== SKIC3 (Superkiller complex protein 3), Homo sapiens (entries 1 to 242 of 728) ==

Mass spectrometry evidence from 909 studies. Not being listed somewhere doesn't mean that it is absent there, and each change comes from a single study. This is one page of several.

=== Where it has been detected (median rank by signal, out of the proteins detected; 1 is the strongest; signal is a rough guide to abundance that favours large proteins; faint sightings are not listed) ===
* right atrial appendage — rank 53 of 3900 (1 study)
* mesangial cells — rank 200 of 6800 (1 study)
* THP-1 macrophages (Homo sapiens with Vaccinia virus) — rank 270 of 7200 (1 study)
* MRC-5 cells (Homo sapiens with Simian adenovirus Y25 with Severe acute respiratory syndrome coronavirus 2) — rank 280 of 5900 (1 study)
* UM-UC-3 cells — rank 260 of 5200 (1 study)
* high-grade glioma — rank 280 of 4600 (1 study)
* HFFF2 cells — rank 350 of 6700 (1 study)
* renal proximal tubular epithelial cells (Homo sapiens with BK polyomavirus) — rank 400 of 7500 (1 study)
* iPSC-derived neuronal cells — rank 420 of 7600 (1 study)
* renal proximal tubular epithelial cells — rank 420 of 7500 (1 study)
* K029A cells — rank 420 of 6600 (1 study)
* hippocampal graft (Homo sapiens with Mus musculus) — rank 480 of 7600 (1 study)
* osteoblasts — rank 480 of 7100 (1 study)
* urothelial cells — rank 500 of 7500 (1 study)
* femoral artery — rank 350 of 3600 (1 study)
* cervical squamous cell carcinoma cells — rank 460 of 6300 (1 study)
* urothelial cells (Homo sapiens with BK polyomavirus) — rank 510 of 7500 (1 study)
* kidney tubular epithelial cells — rank 580 of 9200 (1 study)
* synovial membrane — rank 530 of 7000 (1 study)
* NCI-H929 cells — rank 600 of 8500 (1 study)
* A549 cells (Homo sapiens with Simian adenovirus Y25 with Severe acute respiratory syndrome coronavirus 2) — rank 520 of 6400 (1 study)
* pleura — rank 500 of 5500 (1 study)
* MEL202 R625G-DEG cells — rank 600 of 7900 (1 study)
* T2 cells — rank 460 of 4700 (1 study)
* fibroblasts (Homo sapiens with Murine respirovirus) — rank 600 of 7300 (1 study)
* OCI-Ly1 cells — rank 650 of 7900 (1 study)
* HFFF-TERT fibroblasts (Homo sapiens with Human betaherpesvirus 5) — rank 620 of 7000 (2 studies, 360 to 870)
* D283 Med cells — rank 720 of 9600 (1 study)
* iPSC-derived neural cells — rank 690 of 8300 (1 study)
* retinal pigment epithelium — rank 660 of 7100 (1 study)
* cultured breast cell line — rank 650 of 6900 (1 study)
* bone marrow mesenchymal stem cells — rank 630 of 5500 (2 studies, 490 to 770)
* melanoma — rank 740 of 7400 (2 studies, 370 to 1100)
* TIG-3 cells — rank 700 of 6700 (1 study)
* HFFF-TERT fibroblasts — rank 720 of 6900 (2 studies, 680 to 760)
* osteosarcoma cells — rank 740 of 7100 (1 study)
* SNU-423 cells — rank 730 of 6600 (1 study)
* JJN-3 cells — rank 850 of 8400 (1 study)
* HFFF-TERT fibroblasts (Homo sapiens with Vaccinia virus) — rank 770 of 6900 (2 studies, 740 to 800)
* bone marrow-derived mesenchymal stromal cells — rank 240 of 650 (1 study)
* TEX cells — rank 780 of 6800 (1 study)
* placenta barrier model — rank 840 of 7000 (1 study)
* nasal mucosa — rank 640 of 4000 (1 study)
* kidney tubulointerstitium — rank 840 of 6800 (1 study)
* UPMM3 cells — rank 580 of 3200 (1 study)
* LGG275 astrocytoma cells — rank 750 of 5300 (1 study)
* giant cell tumor of bone cells — rank 860 of 7000 (1 study)
* A549-hACE2 cells — rank 840 of 6700 (1 study)
* A549-hACE2 cells (Homo sapiens with Severe acute respiratory syndrome coronavirus 2) — rank 850 of 6700 (1 study)
* myotubes — rank 730 of 4800 (1 study)
* 1BR3-hTERT cells — rank 910 of 7400 (1 study)
* U1 cells (Homo sapiens with Human immunodeficiency virus 1) — rank 860 of 6400 (1 study)
* UPMD2 cells — rank 600 of 3200 (1 study)
* kidney tubules — rank 760 of 5000 (1 study)
* SCC13 cells — rank 720 of 4400 (1 study)
* Hep3B2.1-7 cells — rank 890 of 6600 (1 study)
* UPMM2 cells — rank 600 of 3000 (1 study)
* MCF7 and T47D cells — rank 950 of 7400 (1 study)
* Caco-2 cells (Homo sapiens with Severe acute respiratory syndrome coronavirus 2) — rank 810 of 5200 (3 studies, 120 to 2500)
* pericytes — rank 910 of 6500 (1 study)
* OKF6/TERT1 cells — rank 730 of 4100 (1 study)
* glioblastoma cells — rank 1100 of 8700 (2 studies, 620 to 1500)
* NCI-H1568 cells — rank 970 of 7200 (1 study)
* HFFF-TERT fibroblasts (Homo sapiens with human cytomegalovirus) — rank 880 of 5800 (1 study)
* RC-K8 cells — rank 1000 of 7800 (1 study)
* lentoid bodies — rank 1100 of 8700 (1 study)
* SK-MEL-28 cells — rank 1200 of 11000 (1 study)
* Ewing sarcoma xenograft tumors (Homo sapiens with Mus musculus) — rank 900 of 5600 (1 study)
* iPSC-derived astrocytes (Homo sapiens with JC polyomavirus) — rank 1000 of 7600 (1 study)
* BT-20 cells — rank 1100 of 8100 (1 study)
* coronary artery smooth muscle cells — rank 730 of 3600 (2 studies, 610 to 850)
* BT-549 cells — rank 1000 of 7000 (3 studies, 560 to 2300)
* Ewing sarcoma cells — rank 1100 of 7300 (1 study)
* Merkel cell carcinoma xenograft tumor (Homo sapiens with Mus musculus) — rank 1300 of 11000 (1 study)
* TT cells — rank 1100 of 8100 (1 study)
* MDA-MB-468 cells — rank 1000 of 6200 (4 studies, 390 to 1600)
* organotypic epidermis — rank 1100 of 6700 (1 study)
* COR-L24 cells — rank 1200 of 8500 (1 study)
* midbrain organoids — rank 1100 of 6300 (1 study)
* Panc 10.05 cells — rank 990 of 5500 (1 study)
* MDA-MB-231-LM2 cells — rank 1000 of 5600 (1 study)
* skeletal muscle myotubes — rank 790 of 3400 (2 studies, 360 to 1200)
* pancreatic neuroendocrine neoplasm — rank 1100 of 7000 (1 study)
* iPSC-derived retinal pigment epithelium — rank 1200 of 7600 (1 study)
* embryoid bodies — rank 1200 of 7200 (1 study)
* 92-1 cells — rank 760 of 2900 (1 study)
* HFFF2 cells (Homo sapiens with Human betaherpesvirus 5) — rank 1200 of 6800 (1 study)
* endothelial cells — rank 930 of 4300 (1 study)
* WM239A cells — rank 1200 of 7200 (1 study)
* pancreatic stellate cells — rank 930 of 4200 (1 study)
* mammary xenograft tumor (Homo sapiens with Mus musculus) — rank 1300 of 8100 (1 study)
* KCNR cells — rank 1400 of 8700 (1 study)
* pancreatic tumor — rank 1300 of 8200 (2 studies, 1100 to 1500)
* HCCLM3 cells — rank 1100 of 5800 (1 study)
* Flp-In 293 cells — rank 1300 of 7700 (1 study)
* synovial fibroblasts — rank 1100 of 6000 (1 study)
* testis — rank 1100 of 5700 (1 study)
* kidney cortex — rank 1200 of 6200 (1 study)
* cancer cell lines — rank 1200 of 6900 (2 studies, 910 to 1600)
* MRC-5 cells — rank 1000 of 4700 (2 studies, 260 to 1800)
* stem cell-derived cerebral organoids — rank 1100 of 5600 (1 study)
* peripheral blood mononuclear cells — rank 1200 of 6100 (4 studies, 930 to 3400)
* valve interstitial cells — rank 1300 of 7600 (1 study)
* Flp-In T-REx 293 cells — rank 1400 of 8300 (1 study)
* GAMG cells — rank 1300 of 7000 (2 studies, 920 to 1600)
* prefrontal cortex — rank 1400 of 8500 (1 study)
* fibroblasts (Homo sapiens with human cytomegalovirus) — rank 1300 of 6600 (1 study)
* myospheres — rank 770 of 2500 (1 study)
* prostate tumor orthograft (Homo sapiens with Mus musculus) — rank 850 of 3000 (1 study)
* blood — rank 910 of 3400 (1 study)
* NB1 cells — rank 1400 of 8300 (2 studies, 420 to 2500)
* Mast97 cells — rank 1500 of 8700 (1 study)
* differentiated neural progenitor cells — rank 1200 of 5900 (1 study)
* pericytes (Homo sapiens with Human immunodeficiency virus 1 with Severe acute respiratory syndrome coronavirus 2) — rank 1300 of 6500 (1 study)
* bone marrow stromal stem cells — rank 1000 of 3700 (1 study)
* fibroblasts (Homo sapiens with Human betaherpesvirus 5) — rank 1400 of 6900 (1 study)
* MAST109 cells — rank 1500 of 8700 (1 study)
* HaCaT cells (Homo sapiens with Human alphaherpesvirus 1) — rank 1300 of 5800 (1 study)
* pericytes (Homo sapiens with Severe acute respiratory syndrome coronavirus 2) — rank 1400 of 6500 (1 study)
* A1847 cells — rank 1100 of 4400 (1 study)
* Huh7 cells (Homo sapiens with MERS coronavirus) — rank 1400 of 6900 (1 study)
* SGBS preadipocytes — rank 900 of 2600 (1 study)
* tumor — rank 1400 of 6200 (1 study)
* dermal microvascular endothelial cells — rank 1400 of 6700 (2 studies, 710 to 2200)
* U937 cells — rank 1300 of 5400 (6 studies, 590 to 2500)
* hTERT RPE-1 cells — rank 1500 of 7100 (3 studies, 660 to 2700)
* blood outgrowth endothelial cells — rank 1600 of 8300 (1 study)
* ARPE-19 cells — rank 1500 of 6600 (2 studies, 640 to 2300)
* glioma stem cells — rank 1500 of 7000 (3 studies, 1500 to 2100)
* foreskin fibroblasts — rank 1300 of 5100 (2 studies, 890 to 1700)
* GSC456 glioblastoma stem cells — rank 1500 of 7000 (1 study)
* metastatic pancreatic ductal adenocarcinoma tumor — rank 1500 of 7000 (1 study)
* SK-BR-3 cells — rank 1200 of 4400 (2 studies, 490 to 2000)
* bronchial epithelial cells — rank 1300 of 4600 (2 studies, 200 to 2300)
* neural stem cell spheroids — rank 960 of 2600 (1 study)
* tumor pericytes — rank 1400 of 5600 (1 study)
* SH-SY5Y cells — rank 1600 of 7500 (13 studies, middle half 1400 to 2700)
* intestinal epithelial cell monolayers — rank 1400 of 5500 (1 study)
* blood platelets — rank 1100 of 3700 (2 studies, 1000 to 1300)
* cancer-associated fibroblasts — rank 1600 of 6700 (2 studies, 460 to 2700)
* anterior lens capsule — rank 1400 of 5500 (1 study)
* OVCAR-8 cells — rank 1500 of 6000 (3 studies, 720 to 2100)
* exocrine pancreas parenchyma — rank 1500 of 5900 (1 study)
* A-498 cells — rank 1400 of 5300 (2 studies, 740 to 2100)
* induced neurons — rank 1600 of 6700 (4 studies, 1000 to 2100)
* proximal tubular epithelial cells — rank 1500 of 6400 (1 study)
* MD55A3 cells — rank 1700 of 7700 (1 study)
* SW1463 cells — rank 1800 of 8600 (1 study)
* colorectal cancer organoids — rank 1500 of 6300 (2 studies, 870 to 2200)
* embryonic stem cells — rank 1700 of 7200 (5 studies, 600 to 2900)
* SCaBER cells — rank 1400 of 5400 (1 study)
* cholangiocytes — rank 1700 of 7500 (1 study)
* mesenchymal stem cells — rank 1600 of 6300 (3 studies, 690 to 1600)
* memory T cells — rank 1500 of 5500 (1 study)
* dermal lymphatic endothelial cells — rank 1300 of 4600 (1 study)
* CD34+ hematopoietic stem/progenitor cells — rank 1600 of 7000 (1 study)
* A375R cells — rank 1500 of 5600 (1 study)
* coronary artery endothelial cells — rank 1400 of 4800 (1 study)
* kidney endothelial cells — rank 1800 of 8500 (1 study)
* cardiac endothelial cells — rank 1800 of 8400 (1 study)
* sperm — rank 1300 of 4500 (6 studies, 300 to 2900)
* LS1034 cells — rank 1800 of 7900 (1 study)
* H4 cells — rank 1400 of 5100 (1 study)
* enteroids — rank 1600 of 6300 (1 study)
* medulloblastoma — rank 1800 of 7700 (2 studies, 1700 to 1800)
* lung endothelial cells — rank 1900 of 8500 (1 study)
* brain endothelial cells — rank 1900 of 8500 (1 study)
* JeKo-1 cells — rank 1500 of 5500 (1 study)
* HT-1080 cells — rank 1800 of 8200 (3 studies, 1700 to 3000)
* medulloblastoma tumor — rank 1900 of 8300 (1 study)
* iPSC-derived cardiac cells — rank 1700 of 6800 (1 study)
* ME-1 cells — rank 1600 of 5800 (1 study)
* low-grade serous ovarian cancer cells — rank 1200 of 3400 (1 study)
* RERF-LC-KJ cells — rank 1200 of 3300 (1 study)
* articular chondrocytes — rank 1800 of 7200 (1 study)
* liver endothelial cells — rank 1900 of 8400 (1 study)
* naive T cells — rank 1500 of 5400 (1 study)
* hepatic progenitor cells — rank 1200 of 3400 (1 study)
* Tig120 fibroblasts — rank 1200 of 3500 (1 study)
* soleus muscle — rank 1400 of 4700 (2 studies, 490 to 2400)
* pancreatic islets — rank 1400 of 4700 (3 studies, 760 to 1700)
* glioblastoma tumor — rank 1200 of 3100 (1 study)
* cultured cancer cells — rank 1900 of 8300 (1 study)
* MNT-1 cells — rank 1600 of 5800 (2 studies, 960 to 2300)
* SKOV3-IP1 cells — rank 1700 of 6300 (1 study)
* intrahepatic cholangiocarcinoma cell lines — rank 1100 of 2700 (1 study)
* 293T cells — rank 1900 of 7600 (1 study)
* cardiac organoids — rank 1500 of 5000 (2 studies, 690 to 2300)
* RPMI-8226 cells — rank 1700 of 6200 (2 studies, 1300 to 2100)
* A549 cells (Homo sapiens with Influenza B virus) — rank 1600 of 5300 (1 study)
* Ramos cells — rank 1600 of 5500 (4 studies, 1200 to 2300)
* 293T cells (Homo sapiens with Severe acute respiratory syndrome coronavirus 2) — rank 1900 of 7600 (1 study)
* stem cell-derived cardiomyocyte aggregates — rank 1400 of 4000 (1 study)
* KBM-7 cells — rank 1900 of 7500 (1 study)
* Kasumi-1 cells — rank 1500 of 4500 (3 studies, 1200 to 2000)
* A375 cells — rank 1700 of 6000 (12 studies, middle half 1500 to 2500)
* VCaP cells — rank 1800 of 6300 (2 studies, 1100 to 2400)
* AML cells — rank 1700 of 5800 (4 studies, 430 to 2200)
* aortic endothelial cells — rank 1800 of 6100 (2 studies, 1700 to 1800)
* HAP1 cells — rank 1900 of 7100 (11 studies, middle half 1300 to 2500)
* A673 cells — rank 1700 of 5900 (2 studies, 1100 to 2400)
* T24 cells — rank 2000 of 7700 (2 studies, 690 to 3300)
* SK-MEL-239 cells — rank 1600 of 4700 (1 study)
* LM3 cells — rank 1700 of 5300 (1 study)
* hepatic stellate cells — rank 1800 of 6400 (1 study)
* exocrine pancreas — rank 1700 of 5800 (2 studies, 1500 to 2000)
* ML-2 cells — rank 1700 of 5800 (1 study)
* HUVEC — rank 1800 of 6500 (5 studies, 1300 to 2500)
* HaCaT cells — rank 2100 of 8400 (3 studies, 1200 to 3200)
* pancreatic stroma — rank 1000 of 2000 (1 study)
* HBEC3-KT cells — rank 1600 of 4600 (1 study)
* fibroblasts — rank 1900 of 7000 (4 studies, 470 to 4300)
* HEK293T cells (Homo sapiens with Severe acute respiratory syndrome coronavirus 2) — rank 1700 of 5200 (1 study)
* iPSC-derived dopaminergic neurons — rank 2200 of 8800 (1 study)
* iPSC-derived neurons — rank 1900 of 6800 (6 studies, 660 to 3000)
* HEK293 cells — rank 1800 of 6200 (40 studies, middle half 1400 to 2500)
* LNCaP cells — rank 1900 of 6300 (5 studies, 1700 to 3200)
* liver sinusoidal endothelial cells — rank 1900 of 6800 (1 study)
* HEK293 Flp-In cells — rank 2200 of 8400 (1 study)
* induced pluripotent stem cells — rank 2000 of 7500 (16 studies, middle half 1800 to 3100)
* HPAC cells — rank 1800 of 6100 (1 study)
* skin-derived mast cells — rank 1500 of 4100 (1 study)
* MOLT-4 cells — rank 1800 of 5600 (2 studies, 1500 to 2000)
* bone marrow plasma cells — rank 1700 of 4900 (2 studies, 1100 to 2200)
* T-REx-293 cells — rank 2000 of 7100 (2 studies, 1900 to 2100)
* SaOS-2 cells — rank 2000 of 7000 (1 study)
* lung microvascular endothelial cells — rank 1600 of 4600 (1 study)
* colon organoids — rank 1800 of 5400 (2 studies, 540 to 3000)
* adipocytes — rank 1500 of 3700 (2 studies, 900 to 2000)
* SW1990 cells — rank 2000 of 7000 (1 study)
* platelets — rank 1400 of 3500 (5 studies, 1000 to 2000)
* myoblasts — rank 1400 of 3400 (1 study)
* CHME3 cells — rank 1500 of 3800 (1 study)
* AsPC-1 cells — rank 1800 of 5300 (2 studies, 1600 to 2000)
* PC-3 cells — rank 1800 of 5800 (10 studies, middle half 1400 to 2000)
* pancreas — rank 1600 of 4500 (5 studies, 1300 to 2800)
* myoblasts (Homo sapiens with Zika virus) — rank 1400 of 3300 (1 study)
* KGN cells — rank 1600 of 4600 (2 studies, 1500 to 1800)
* PSN1 cells — rank 2300 of 8900 (1 study)
* CD4+CCR6+ T cells — rank 1700 of 5000 (1 study)
* SK-N-BE(2) cells — rank 2000 of 6600 (2 studies, 1800 to 2200)
* bladder cancer cell lines — rank 1700 of 4900 (1 study)